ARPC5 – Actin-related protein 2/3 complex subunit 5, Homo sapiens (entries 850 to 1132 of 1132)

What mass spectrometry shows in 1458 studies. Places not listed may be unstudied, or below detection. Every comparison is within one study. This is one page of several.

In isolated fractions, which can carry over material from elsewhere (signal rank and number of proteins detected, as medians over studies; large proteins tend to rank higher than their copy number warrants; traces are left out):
engineered vascular tissue, soluble extract  #320 of 8100 (1 study)
ASC52telo cells, extracellular vesicles  #240 of 3700 (1 study)
platelets, extracellular vesicles  #120 of 810 (1 study)
MCF10A cells, extracellular vesicles  #160 of 1300 (2 studies, 140 to 170)
THP-1 cells, culture medium  #190 of 2000 (1 study)
platelets, secretome  #190 of 1900 (1 study)
mesenchymal stromal cells, extracellular vesicles  #210 of 2200 (1 study)
endometrial tumor, extracellular vesicles  #140 of 900 (1 study)
neutrophils, cytosol  #140 of 980 (2 studies, 100 to 180)
A549 cells, early endosomes (Homo sapiens with Influenza A virus)  #400 of 7400 (1 study)
blood plasma, extracellular vesicles  #220 of 2000 (4 studies, 110 to 450)
BLaER1 cells, chromatin  #370 of 4800 (1 study)
MCF7 cells, cytosol  #160 of 810 (1 study)
umbilical vein endothelial cells, mitochondria (Homo sapiens with Acinetobacter baumannii)  #290 of 2600 (1 study)
U937 cells, culture medium  #260 of 2100 (1 study)
3D bone model, culture medium  #280 of 2300 (1 study)
lung, soluble fraction  #300 of 2300 (1 study)
fibroblasts, mitochondria-enriched membranes  #380 of 3100 (1 study)
engineered vascular tissue, ECM-enriched extract (guanidine)  #620 of 7800 (1 study)
PLB-985 cells, extracellular vesicles  #280 of 1500 (1 study)
umbilical vein endothelial cells, mitochondria  #400 of 2900 (1 study)
brain microvascular endothelial cells, extracellular vesicles  #350 of 2200 (2 studies, 310 to 390)
aorta, whole extract  #340 of 2000 (1 study)
iPSC-derived cardiac fibroblast matrix, decellularized extracellular matrix  #580 of 5700 (1 study)
A549 cells, late endosomes (Homo sapiens with Influenza A virus)  #660 of 7200 (1 study)
IMR-90 cells, soluble fraction  #660 of 7100 (1 study)
apoptotic bodies, extracellular vesicles  #380 of 2200 (1 study)
PLB-985 cells, extracellular vesicles (Homo sapiens with Aspergillus fumigatus)  #310 of 1500 (1 study)
MCF7 cells, extracellular vesicles  #410 of 2600 (1 study)
blood plasma, depleted of abundant proteins  #500 of 3900 (2 studies, 270 to 740)
iPSC-derived astrocytes, extracellular vesicles  #490 of 3600 (1 study)
MDA-MB-231 cells, cytosol  #530 of 4200 (1 study)
wound fluid, peptide fraction (<30 kDa filtrate)  #240 of 840 (1 study)
RPE-1 cells, cell-derived extracellular matrix  #290 of 1200 (1 study)
iPSC-derived astrocytes, extracellular vesicles (Homo sapiens with JC polyomavirus)  #500 of 3600 (1 study)
regulatory T cells, extracellular vesicles  #250 of 840 (1 study)
MOLM-14 cells, extracellular vesicles  #480 of 2800 (1 study)
U2OS cells, microtubule-enriched residue  #480 of 2800 (1 study)
virions (Human betaherpesvirus 5 with Homo sapiens)  #510 of 2800 (1 study)
RT4 cells, amyloid fraction  #350 of 1300 (1 study)
KE-37 cells, centrosomes  #540 of 3000 (1 study)
MDA-MB-231 cells, culture medium  #510 of 2500 (2 studies, 340 to 680)
fibroblasts, culture medium  #430 of 1700 (1 study)
trophectoderm stem cells, extracellular vesicles  #500 of 2300 (1 study)
fetal cortex cerebroids, cellular CHAPS-soluble fraction  #550 of 2700 (1 study)
PC-3 cells, extracellular vesicles  #650 of 3600 (1 study)
BxPC-3 cells, culture medium  #550 of 2600 (1 study)
bronchoalveolar lavage fluid, depleted of abundant proteins  #440 of 1700 (1 study)
bronchial epithelial cells, mucus  #700 of 4000 (1 study)
fibroblasts, cytosol  #870 of 6100 (1 study)
appendix, lysosome-enriched fraction  #520 of 2100 (1 study)
MEG-01 cells, secretome  #550 of 2300 (1 study)
PANC-1 cells, culture medium  #610 of 2800 (1 study)
HEK293F cells, cytoplasm  #870 of 5700 (1 study)
IMR-90 cells, insoluble fraction  #990 of 7300 (1 study)
LS1034 cells, culture medium  #880 of 5700 (1 study)
stem cells from human exfoliated deciduous teeth, culture medium  #540 of 2100 (1 study)
Jurkat cells, extracellular vesicles  #750 of 4100 (2 studies, 560 to 930)
pancreatic stellate cells, culture medium  #540 of 2100 (1 study)
fibroblasts, cytosol (Homo sapiens with Murine respirovirus)  #930 of 5900 (1 study)
keratinocytes, culture medium  #490 of 1600 (1 study)
dental pulp stem cells, culture medium  #620 of 2300 (1 study)
iPSC-derived astrocytes, culture medium  #740 of 3100 (1 study)
HT-29 cells, culture medium  #620 of 2200 (1 study)
HBEC34-KT cells, culture medium  #970 of 5000 (1 study)
LNCaP cells, extracellular vesicles  #850 of 3800 (1 study)
metastatic melanoma tissue, extracellular vesicles  #1100 of 6000 (1 study)
BEAS-2B cells, cytoplasm  #870 of 3800 (1 study)
cancer-associated fibroblasts, culture medium  #940 of 4100 (1 study)
lung cancer cell lines, culture medium  #970 of 4100 (1 study)
HUVEC, culture medium  #840 of 3100 (1 study)
HEK293F cells, nucleus  #1100 of 5100 (1 study)
amniotic fluid, extracellular vesicles  #970 of 4100 (2 studies, 880 to 1100)
colorectal cancer cell lines, culture medium  #1000 of 4100 (1 study)
pancreatic cancer cell lines, culture medium  #1000 of 4100 (1 study)
SW480 cells, culture medium  #1100 of 5100 (1 study)
hippocampus, lysis buffer extract  #1100 of 4300 (1 study)
vascular smooth muscle cells, extracellular vesicles  #1000 of 3900 (1 study)
NBL-S cells, plasma membrane  #1100 of 4800 (1 study)
Kelly cells, plasma membrane  #960 of 3400 (1 study)
neuroblastoma xenograft, plasma membrane  #1100 of 4300 (1 study)
nasal epithelial cells, mucus  #1100 of 4000 (1 study)
MDA-MB-231 cells, nucleus  #1200 of 4600 (1 study)
liver, low-speed pellet  #1100 of 3600 (1 study)
fibroblasts, organelles (Homo sapiens with Murine respirovirus)  #1600 of 6700 (1 study)
glioblastoma cells, mitochondria-associated membranes  #1700 of 7500 (1 study)
spinal cord, synaptoneurosomes  #1500 of 5500 (1 study)
fibroblasts, organelles  #1700 of 6700 (1 study)
NGP cells, plasma membrane  #1600 of 5500 (1 study)
fibroblasts, nucleus  #1900 of 6600 (1 study)

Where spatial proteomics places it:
actin cytoskeleton  U2OS cells, HEK293 cells
cytosol  NCI-H2009 cells, SGBS adipocytes, SGBS preadipocytes, THP-1 cells, iNeurons

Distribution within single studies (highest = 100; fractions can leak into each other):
cortical neurons 100, neural progenitor cells 69, induced pluripotent stem cells 30
Kupffer cells 100, hepatic stellate cells 59, liver sinusoidal endothelial cells 28, hepatocytes 17
foreskin fibroblasts 100, embryoid bodies 26, induced pluripotent stem cells 25
HT-29 cells 100, RKO cells 61, induced pluripotent stem cells 50
foreskin fibroblasts 100, embryoid bodies 45, embryonic stem cells 39
foreskin fibroblasts 100, embryoid bodies 64, embryonic stem cells 44
OCI-AML2 cells 100, Mono-Mac-6 cells 99, OCI-AML5 cells 85, MM1 cells 80, down to UT-7 cells 26
RPMI-7951 cells 100, SH-4 cells 85, SK-MEL-1 cells 81, G-361 cells 62, down to A375 cells 38
TALL-104 cells 100, CCRF-SB cells 64, COG-LL-356h cells 59, COG-LL-394h cells 54, down to HPB-ALL cells 24
foreskin fibroblasts 100, 2102Ep cells 44, embryonic stem cells 29
HUVEC 100, iPSC-derived endothelial cells 93, induced pluripotent stem cells 19
fractions of trophectoderm stem cells: extracellular vesicles 100, whole 98, nanovesicles 14
Jurkat cells 100, SK-N-AS cells 84, CAL-33 cells 58, HEK293T cells 40
pelvis 100, vertebra 88, skull 36
stromal vascular fraction 100, white adipose tissue 47, adipocytes 26
RPE1 cells 100, U2OS cells 40, HEK293T cells 27, HCT116 cells 25
SNU-387 cells 100, Hep3B cells 40, SNU-182 cells 39, PH5CH hepatocytes 37, down to PLC/PRF/5 cells 17
NCI-H2030 cells 100, LPS141 cells 78, MCF7 cells 75, SK-MEL-147 cells 73, down to K562 cells 32
SW1990 cells 100, AsPC-1 cells 66, MIA PaCa-2 cells 51, Panc 10.05 cells 48, down to PANC-1 cells 31
SNU-387 cells 100, Hep3B cells 41, SNU-182 cells 40, PH5CH cells 37, down to PLC/PRF/5 cells 17
NCI-H23 cells culture medium 100, NCI-H1975 cells culture medium 62, NCI-H1437 cells culture medium 44
pancreatic stellate cells 100, PANC-1 and stellate cell co-culture 49, PANC-1 cells 41
KURAMOCHI cells 100, SK-OV-3 cells 63, ES-2 cells 45, CaOV3 cells 45, down to NIH:OVCAR-3 cells 30
gastric tumor tissue immune cells 100, gastric tumor stroma 48, gastric tumor tissue 37
NOMO-1 cells 100, MOLM-16 cells 86, K562 cells 32
fractions of aorta: whole extract 100, anion exchange early peak 37, anion exchange late peak 28
fractions of aorta: whole extract 100, heparin cation exchange peak 11, anion exchange late peak 10
fractions of MDA-MB-231 cells: large extracellular vesicles 100, blebbisomes 74, motile vesicles 66, small extracellular vesicles 23

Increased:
BRAF-inhibitor-resistant human A375R melanoma cells selected with PLX4032 vs human A375 melanoma cells | BRAF-inhibitor-resistant A375R vs parental A375, both DMSO-treated | 1.6x (n=4)
extracellular vesicles isolated from human amniotic fluid | term vs second trimester gestation | 1.7x (n=6)
chromatin fraction of human BLaER1 cells | 24 h after induction vs uninduced, both DMSO vehicle | 1.7x (n=3)
blood plasma fractions of elderly patients after depletion of abundant proteins | activated platelet-rich plasma vs platelet-poor plasma | 12x (n=32)
primary human brain microvascular endothelial cells | paraquat (100 µM, 24 h) vs untreated | 2.1x (n=3)
surgically resected breast tissue from patients with triple-negative breast cancer | triple-negative breast tumor vs matched adjacent non-tumor tissue | 1.9x (n=9)
human Calu-3 cells | SARS-CoV-2 infection (24 h) vs mock | 1.4x (n=3)
engineered cardiac microtissues from human embryonic stem cell-derived cardiomyocytes and fibroblasts | hESC-macrophage engraftment vs no macrophages, day 3 | 2.1x (n=7)
chronically stimulated human primary CD8+ T cells expanded in culture | TWS119 (7 µmol/L) vs DMSO | 1.6x (n=3)
brain microvessels isolated from post-mortem human cortex | development group (neonates and infants) vs children and adults | 1.5x (n=10)
human cerebral organoids derived from stem cells | day 70 vs day 0 of differentiation | 1.3x (n=4)
cerebrospinal fluid from human patients | subarachnoid hemorrhage vs control | 1.8x (n=4)
differentiated epithelial cells of human colon organoids grown in vitro vs stem cells of human colon organoids grown in vitro | differentiated cells vs stem cells | 1.5x (n=3)
conditioned basal media from primary human coronary artery smooth muscle cells | wild-type anastellin (30 µM, 24 h) vs untreated | 1.8x (n=3)
10-week cortical organoids differentiated from human induced pluripotent stem cells vs human induced pluripotent stem cells (UCLiOO017-A-1 line) | cortical organoids (IDMA medium) vs undifferentiated iPSCs | 3.5x (n=3)
embryoid bodies differentiated from human HS980 embryonic stem cells vs human HS980 embryonic stem cells | embryoid body differentiation vs undifferentiated stem cells | 1.5x (n=3)
nuclear fraction of primary human foreskin fibroblasts | HSV-1 RF (3 h) vs mock | 1.9x (n=3)
human H1944 lung adenocarcinoma cells grown after hormone deprivation | hydrocortisone (2.75 µM, 48 h) vs vehicle | 1.5x (n=3)
human HCC827 lung adenocarcinoma cells | gefitinib-resistant HCC827/GR vs parental HCC827 | 2.1x (n=3)
human HEK293T cells | MG132 vs DMSO in cysteine-free medium | 1.6x (n=4)
CD34-positive hematopoietic stem cells from mobilized peripheral blood of healthy donors, expanded in vitro | 14 days on 3D PDMS scaffolds vs day 0 | 2x (n=4)
human induced pluripotent stem cells undergoing hepatogenic differentiation | day 12 of HC3X differentiation vs day 0 undifferentiated | 1.8x (n=4)
human induced pluripotent stem cells undergoing hepatogenic differentiation | day 20 of HC3X differentiation vs day 0 undifferentiated | 2x (n=4)
human HL-60 cells | ATRA (10 µM, 72 h) vs no ATRA, wild type | 2.4x (n=2)
human HT-1080 fibrosarcoma cells | miR-940 overexpression vs control pre-miR transfection | 1.5x (n=4)
human hTERT RPE-1 retinal pigment epithelial cells | ionizing radiation-induced senescence vs proliferating cells | 1.7x (n=4)
NP-40-insoluble fraction of human IMR90 lung fibroblasts | replicative senescent vs proliferative | 1.7x (n=4)
proliferative early-passage human IMR90 lung fibroblasts | Inflachromene (5 days) vs untreated | 2x (n=3)
induced hepatocytes differentiated from human iPSCs in culture vs human induced pluripotent stem cells | induced hepatocytes vs iPSCs, both control | 2.1x (n=5)
H9 human embryonic stem cells differentiating into induced neurons by NGN2 induction | day 10 vs day 0 of neuronal differentiation | 1.4x (n=2)
H9 human embryonic stem cells differentiating into induced neurons by NGN2 induction | day 12 vs day 0 of neuronal differentiation | 1.3x (n=2)
human iPSC-derived NGN2-induced glial-free excitatory neurons (igNeurons) differentiated from iPSCs | 9 days of differentiation vs undifferentiated iPSCs | 3.3x (n=3)
human iPSC-derived NGN2-induced glial-free excitatory neurons (igNeurons) differentiated from iPSCs | day 40 neurons vs undifferentiated iPSCs | 2.8x (n=3)
human iPSC-derived cells carrying doxycycline-inducible NGN2, cultured feeder-free | day 7 of neuronal induction vs undifferentiated iPSCs | 1.7x (n=3)
human iPSC-derived cells carrying doxycycline-inducible NGN2, cultured feeder-free | day 14 of neuronal induction vs undifferentiated iPSCs | 1.7x (n=3)
human iPSC-derived endothelial cells vs human induced pluripotent stem cells | iPSC-derived endothelial cells (day 21) vs undifferentiated iPSCs | 4.5x (n=3)
human induced pluripotent stem cells differentiated into keratinocytes in culture | day 17 of differentiation vs day 0 | 3.2x (n=5)
human KOLF2.1J iPSCs differentiated into neurons in culture | day 7 of neuronal differentiation vs undifferentiated iPSCs | 3.1x (n=5)
human KOLF2.1J iPSCs differentiated into neurons in culture | day 10 of neuronal differentiation vs undifferentiated iPSCs | 7.1x (n=5)
human KOLF2.1J iPSCs differentiated into neurons in culture | day 14 of neuronal differentiation vs undifferentiated iPSCs | 7.5x (n=5)
human KOLF2.1J iPSCs differentiated into neurons in culture | day 21 of neuronal differentiation vs undifferentiated iPSCs | 6.2x (n=5)
human KOLF2.1J iPSCs differentiated into neurons in culture | day 28 of neuronal differentiation vs undifferentiated iPSCs | 4.1x (n=5)
human NGN3-inducible iPSC-derived neurons (NGN3m line) differentiated in culture | day 3 vs day 0 of doxycycline-induced NGN3 differentiation | 1.7x (n=3)
human Ff-I01 iPSCs differentiated into hepatocyte-like cells in 2D culture | day 17 of differentiation vs day 0 iPSCs | 2.1x (n=2)
human Ff-I01 iPSCs differentiated into hepatocyte-like cells in 2D culture | day 21 of differentiation vs day 0 iPSCs | 2x (n=3)
human jejunal enteroids derived from adult stem cells | apical-out suspension culture vs Matrigel culture, both in differentiation medium for 6 days | 1.7x (n=4)
formalin-fixed paraffin-embedded kidney transplant biopsies from patients | polyomavirus BK nephropathy vs stable graft function control | quantified only in BK nephropathy (n=5, technical repeats)
formalin-fixed paraffin-embedded kidney explant tissue from humans | diabetic kidney disease vs non-diseased kidney | 1.5x (n=5)
formalin-fixed paraffin-embedded liver tissue from patients with hepatocellular carcinoma | lymphocyte-rich hepatocellular carcinoma vs adjacent normal tissue | 1.6x (n=13)
human LUHMES cells differentiated towards neurons in culture | day 15 of differentiation vs day 0, wild type | 3.2x (n=3)
laser-microdissected cells from FFPE lymph node tissue of a patient with composite lymphoma | classical Hodgkin lymphoma cells vs small lymphocytic lymphoma cells | 2.2x (n=4, technical repeats)
human MCF10A cells | TGF-β1 (10 days) vs untreated | 1.3x (n=2)
human MDA-MB-231 breast cancer cells | palbociclib (7 days) vs DMSO, in serum-containing medium | 1.4x (n=2)
human MDA-MB-231 breast cancer cells | palbociclib (7 days) vs DMSO, serum-free medium for the last 24 h | 1.4x (n=3)
serum-free culture medium of human MDA-MB-231 breast cancer cells | palbociclib (7 days) vs DMSO | 1.6x (n=3)
neural progenitor cells differentiated from human induced pluripotent stem cells vs human induced pluripotent stem cells | neural progenitor cells vs pluripotent stem cells | 2.1x (n=6)
hSYN1::dTomato-positive cells FACS-sorted from telencephalic organoids grown from human H9 dual reporter stem cells | day 120 vs day 40 in hSYN1::dTomato+ neurons | 1.4x (n=3)
neutrophil extracellular traps released by human blood neutrophils | PAR2 agonist AC 264613 (100 µM, 3 h) vs untreated | 3.5x (n=3)
formalin-fixed paraffin-embedded pancreas tissue from people | acinar cell carcinoma vs normal | 3.4x (n=9)
formalin-fixed paraffin-embedded pancreas tissue from people | pancreatoblastoma vs normal | 2.9x (n=9)
formalin-fixed paraffin-embedded pancreas tissue from people | pancreatic ductal adenocarcinoma vs normal | 4.4x (n=9)
human PC3 prostate cancer cells vs human RWPE-1 benign prostate epithelial cells | PC3 prostate cancer cells vs benign RWPE-1 cells, both in MEM | 1.5x (n=3)
human ReNcell neural stem cells differentiated into neurons | day 18 vs day 0 of neuronal induction, 2D culture | 1.6x (n=2)
sonicate fluid from arthroplasty components removed at revision surgery from people | periprosthetic joint infection vs non-infectious arthroplasty failure | 1.7x (n=24)
postoperative abdominal drain fluid from patients after pancreatic surgery | postoperative leakage vs no leakage, day 3 after surgery | 2x (n=14)
urine of adult people | CKD stage 5 vs healthy controls | 9.4x (n=6)

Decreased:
human A1847 ovarian cancer cells | dBET6-resistant vs parental | 1.6x (n=4)
human A1847 ovarian cancer cells | thalidomide-degrader-resistant vs parental | 1.9x (n=4)
primary B cells isolated from human peripheral blood and cultured | EBV infection (2 days) vs uninfected | 1.5x (n=3)
primary B cells isolated from human peripheral blood and cultured | EBV infection (4 days) vs uninfected | 1.7x (n=3)
primary B cells isolated from human peripheral blood and cultured | EBV infection (7 days) vs uninfected | 1.5x (n=3)
primary B cells isolated from human peripheral blood and cultured | EBV infection (14 days) vs uninfected | 1.6x (n=3)
primary B cells isolated from human peripheral blood and cultured | EBV infection (28 days) vs uninfected | 1.6x (n=3)
human bone marrow-derived mesenchymal stromal cells expanded in culture | adipogenic differentiation (14 days) vs undifferentiated | 2.4x (n=5)
human neocortex-derived neuroepithelial stem cell cultures | 30 days of differentiation vs undifferentiated stem cells | 3.3x (n=3)
human neocortex-derived neuroepithelial stem cell cultures | 60 days of differentiation vs undifferentiated stem cells | 2.7x (n=3)
human neocortex-derived neuroepithelial stem cell cultures | 90 days of differentiation vs undifferentiated stem cells | 2.5x (n=3)
human neocortex-derived neuroepithelial stem cell cultures | 120 days of differentiation vs undifferentiated stem cells | 1.9x (n=2)
adipocytes differentiated in culture from stromal vascular fraction cells of human subcutaneous adipose tissue | rosiglitazone vs solvent control | 1.6x (n=7)
human HFFF-TERT fibroblasts | MG132 (from 2 h after infection) vs no MG132, in vaccinia virus infection at 12 h | 1.3x (n=3)
human induced pluripotent stem cells 201B7 vs human dermal fibroblasts HDF1388 in culture | iPSC 201B7 vs parental dermal fibroblasts | 2.3x (n=3)
human K029A melanoma cells | chronic BRAF-inhibitor resistant vs parental, both DMSO-treated | 1.4x (n=3)
immortalized human KM155C25 skeletal muscle satellite cells | differentiation day 3 (72 h) vs proliferating myoblasts (day -1) | 1.3x (n=3)
immortalized human KM155C25 skeletal muscle satellite cells | differentiation day 4 (96 h) vs proliferating myoblasts (day -1) | 1.4x (n=3)
fresh-frozen tumour tissue from patients with liver or bile duct cancers | hepatocellular carcinoma vs intrahepatic cholangiocarcinoma on normal liver | 2.3x (n=6)
human LNCaP prostate cancer cells vs human RWPE-1 benign prostate epithelial cells | LNCaP prostate cancer cells vs benign RWPE-1 cells, both in MEM | 1.7x (n=3)
human MCF-7 breast cancer cells FACS-sorted from 3D spheroids | co-culture with neural progenitor cells vs spheroids alone | 1.6x (n=4)
human PaTu-8902 pancreatic cancer cells | 500 nM brequinar (7 days) vs DMSO | 1.3x (n=3)
human PaTu-8902 pancreatic cancer cells | 5 uM brequinar (7 days) vs DMSO | 1.4x (n=3)
skin tape strips from adults with moderate-to-severe atopic dermatitis, abrocitinib arm | abrocitinib 4 weeks vs before treatment, lesional skin | 1.9x (n=11)
formalin-fixed paraffin-embedded soft tissue sarcoma tumours from patients | synovial sarcoma vs undifferentiated pleomorphic sarcoma | 1.8x (n=8)
in vitro stimulated primary human T cells | chronic vs acute stimulation at day 6 | 2.5x (n=3)
in vitro stimulated primary human T cells | chronic vs acute stimulation at day 8 | 2.5x (n=3)
culture supernatant of human THP-1 cells | TNF plus cycloheximide (24 h) vs before treatment | 1.7x (n=4)
extracellular vesicles from human U266 multiple myeloma cells vs extracellular vesicles from human MM.1s multiple myeloma cells | U266 EVs vs MM.1s EVs | 3.9x (n=3)

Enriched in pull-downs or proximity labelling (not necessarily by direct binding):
anti-HA pull-downs from human A549 cells expressing HA-tagged viral proteins | HA-SARS-CoV-2 NSP3 macrodomain pull-down vs control pull-down | 4.2x (n=4)
StcE E447D mucin pull-downs from human Capan-2 pancreatic cancer cell lysate vs human Capan-2 pancreatic cancer cell lysate | StcE E447D pull-down vs unenriched lysate | 32x (n=3)
immunoprecipitates from DSP-crosslinked human HCT116 cells | anti-Protrudin immunoprecipitation vs no-antibody control | quantified only in Protrudin IP (n=3)
anti-FLAG pull-downs from human HCT116 cells | FLAG-BGRL pull-down vs empty vector | 2.1x (n=6)
immunoprecipitates from human HEK293T cells | anti-GFP vs anti-IgG pull-down, cells expressing GFP | 3.1x (n=3)
anti-FLAG pull-downs from human HEK293T cells | RPL19-9xFLAG pull-down vs parental HEK293T pull-down | 2.5x (n=4)
anti-FLAG pull-downs from human HKE3 cells | FLAG-BGRL pull-down vs empty vector | 3.1x (n=8)
anti-GFP pull-downs from hTERT-immortalized human umbilical vein endothelial cells | ArpC5-GFP pull-down vs GFP alone, not infected | quantified only in ArpC5, uninfected (n=3, technical repeats)
anti-GFP pull-downs from hTERT-immortalized human umbilical vein endothelial cells | ArpC5-GFP pull-down vs GFP alone, infected with Neisseria meningitidis | quantified only in ArpC5, infected (n=3, technical repeats)
anti-AAK1 immunoprecipitates from human hTERT RPE1 cells | anti-AAK1 IP from wild-type vs AAK1 knockout cells | 7.4x (n=4)
immunoprecipitates from human induced pluripotent stem cells | anti-FUS IP vs anti-Flag control IP, FUS P525L mutant, arsenite-stressed | quantified only in P525L arsenite FUS IP (n=3)
anti-EVI1 immunoprecipitates from nuclear lysates of human MUTZ3 cells vs IgG control immunoprecipitates from nuclear lysates of human MUTZ3 cells | EVI1 IP vs IgG IP, in 4x PLDLS cells | quantified only in EVI1 IP PLDLS (n=3)
StcE E447D mucin pull-downs from human OVCAR-3 ovarian cancer cell lysate vs human OVCAR-3 ovarian cancer cell lysate | StcE E447D pull-down vs unenriched lysate | 53x (n=3)
StcE E447D mucin pull-downs from human SK-BR-3 breast cancer cell lysate vs human SK-BR-3 breast cancer cell lysate | StcE E447D pull-down vs unenriched lysate | 27x (n=3)
pull-downs from human primary CD4+ T cells differentiated in culture into Th17 cells | anti-phospho-STAT3 (Y705) pull-down vs IgG control pull-down, scrambled siRNA | quantified only in Scrambled pSTAT3 (n=4)

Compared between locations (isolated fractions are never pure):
Homo sapiens | embryonal carcinoma cells vs foreskin fibroblasts | 1.9x lower (n=3)
Homo sapiens A549 cells | late vs early endosomes, infected without amphotericin B | 1.6x lower (n=3)
Homo sapiens | primary adipocytes vs stromal vascular fraction | 3.6x lower (n=7)
guanidine-HCl extracts of thoracic aortic aneurysm tissue from patients | anion exchange late peak vs protein extract | 3.7x lower (n=3)
guanidine-HCl extracts of thoracic aortic aneurysm tissue from patients | anion exchange early peak vs protein extract | 2.7x lower (n=3)
guanidine-HCl extracts of thoracic aortic aneurysm tissue from patients | heparin cation exchange peak vs protein extract | 9.7x lower (n=4)
archival FFPE triple-negative breast cancer tissue, laser-microdissected cellular neighborhoods | immune-enriched vs tumor-enriched cellular neighborhood | 2.2x higher (n=4)
Homo sapiens | cancer-associated fibroblasts vs cancer cell lines | 2.6x higher (n=3)
Homo sapiens CD4+ T cells | nucleus vs cytosol, resting cells | 2.9x lower (n=3)
Homo sapiens CD4+ T cells | membrane/organelle fraction vs cytosol, resting cells | 3.3x lower (n=3)
Homo sapiens | cultured fibroblasts vs cultured keratinocytes | 1.9x higher (n=5)
conditioned medium of human DiFi colorectal cancer cells | exomeres vs extracellular vesicle pellet, 2D culture | 5.1x higher (n=3)
Homo sapiens | embryonic stem cells vs foreskin fibroblasts | 2.9x lower (n=3)
laser-microdissected epithelial cells from human fallopian tube lesions and high-grade serous carcinoma | FOXJ1-positive vs FOXJ1-negative epithelium | 2.1x lower (n=25)
Homo sapiens | fibroblasts vs embryonic stem cells | 1.6x higher (n=3)
Homo sapiens | fibroblasts vs iPSCs | 4x higher (n=3)
Homo sapiens | foreskin fibroblasts vs H9 embryonic stem cells | 2.4x higher (n=3)
Homo sapiens | foreskin fibroblasts vs HS980 embryonic stem cells | 2.3x higher (n=3)
Homo sapiens foreskin fibroblasts | nuclear vs cytoplasmic fraction, mock-infected | 3x higher (n=3)
Homo sapiens | hepatic stellate cells vs hepatocytes | 3.2x higher (n=3)
Homo sapiens | HepG2 cells vs PH5CH hepatocytes | 1.9x lower (n=3)
Homo sapiens | HT-29 cells vs iPSCs | 1.9x higher (n=3)
Homo sapiens | HUVECs vs iPSCs | 4.8x higher (n=3)
extracellular vesicles from conditioned medium of human Jurkat cells | 30,000 g pellet vs 10,000 g pellet | 2x higher (n=3)
extracellular vesicles from conditioned medium of human Jurkat cells | 100,000 g pellet vs 10,000 g pellet | 2.6x higher (n=3)
Homo sapiens | KURAMOCHI vs OVSAHO cells | 2x higher (n=6)
Homo sapiens | KURAMOCHI vs NIHOVCAR3 cells | 3.2x higher (n=6)
Homo sapiens | KURAMOCHI vs CAOV3 cells | 2.1x higher (n=6)
extracellular vesicles from human MDA-MB-231 breast cancer cells | MoVes vs small EVs | 3x higher (n=3)
Homo sapiens | hSYN1::dTomato+ neurons vs SOX2::EGFP+ progenitors at day 60 | 1.4x higher (n=3)
Homo sapiens | hSYN1::dTomato+ neurons vs SOX2::EGFP+ progenitors at day 90 | 1.5x higher (n=3)
Homo sapiens | hSYN1::dTomato+ neurons vs SOX2::EGFP+ progenitors at day 120 | 1.5x higher (n=3)
Homo sapiens | stroma vs tumor epithelium | 1.6x higher (n=15)
Homo sapiens | PC3 vs 22RV1 cells, both vehicle controls in full medium | 1.7x lower (n=2)
Homo sapiens | SCC-25 cells vs HSC-6 cells | 1.6x lower (n=3)
Homo sapiens | skull vs pelvis | 2.5x lower (n=15)
Homo sapiens | skull vs vertebra | 2.4x lower (n=15)
human SW480 colorectal cancer cells | small extracellular vesicles vs cell lysate | 5.9x higher (n=3)
human SW480 colorectal cancer cells | large extracellular vesicles vs cell lysate | 6.3x higher (n=3)
human SW480 colorectal cancer cells | small membrane-bound remnants vs cell lysate | 2.4x higher (n=3)
human SW620 colorectal cancer cells | small extracellular vesicles vs cell lysate | 9.6x higher (n=3)
human SW620 colorectal cancer cells | large extracellular vesicles vs cell lysate | 9.1x higher (n=3)
human SW620 colorectal cancer cells | small membrane-bound remnants vs cell lysate | 3.1x higher (n=3)
Homo sapiens trophectoderm stem cells | extruded nanovesicles vs whole cell lysate | 7.7x lower (n=5)
Homo sapiens | whole adipose tissue vs stromal vascular fraction | 2x lower (n=7)

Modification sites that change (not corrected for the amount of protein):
S2 phosphorylation (O15511): human retinal pigment epithelial cells | USP7 inhibitor (2 h) vs untreated | 1.5x higher (n=3)
S2 phosphorylation (O15511): human retinal pigment epithelial cells | USP7 inhibitor (4 h) vs untreated | 1.5x higher (n=2)
S2 phosphorylation (O15511): human retinal pigment epithelial cells | okadaic acid vs untreated | 1.6x higher (n=3)
S77 phosphorylation (O15511): washed blood platelets from healthy adult volunteers | CRP-XL (10 µg/ml, 5 min) vs resting | 3.4x higher (n=5)
S77 phosphorylation (O15511): human RPE-1 retinal pigment epithelial cells | DYRK1A(WT)-SFB overexpression vs parental | 1.5x higher (n=4)
S77 phosphorylation (O15511): human RPE-1 retinal pigment epithelial cells | kinase-dead DYRK1A(K188R)-SFB vs wild-type DYRK1A-SFB overexpression | 1.4x lower (n=4)
Y19 phosphorylation (O15511): human BL-2 Burkitt lymphoma cells | 30 min anti-IgM stimulation vs unstimulated, both with DMSO solvent | 4x higher (n=2)
Y19 phosphotyrosine (O15511): washed blood platelets from healthy adult volunteers | CRP-XL (10 µg/ml, 5 min) vs resting | 2.1x higher (n=5)